**Chlamydomonas reinhardtii CHLRE_09g397660v5 – Apple domain-containing protein**

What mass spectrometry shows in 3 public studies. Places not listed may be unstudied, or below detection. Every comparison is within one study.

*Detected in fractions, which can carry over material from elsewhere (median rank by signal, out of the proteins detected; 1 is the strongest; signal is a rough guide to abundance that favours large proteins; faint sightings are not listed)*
- culture medium; #9 of 450 (1 study)
- cultured cells, extracellular vesicles; #180 of 1400 (1 study)

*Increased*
- Chlamydomonas reinhardtii cells grown photoautotrophically in TP medium (strains CC-124, CC-125 and CC-4375 IFT46::YFP); high light for 24 h vs normal light: 1.5-fold (n=12)